Title: Neurospora crassa mRNA splicing protein (NCU10810)

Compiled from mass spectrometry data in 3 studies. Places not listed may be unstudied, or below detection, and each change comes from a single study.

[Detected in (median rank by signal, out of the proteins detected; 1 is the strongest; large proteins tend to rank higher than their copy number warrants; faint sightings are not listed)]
• conidia  rank 540 of 3600 (1 study)
• mycelium  rank 590 of 3600 (1 study)
• cultured cells  rank 1100 of 3200 (2 studies, 910 to 1200)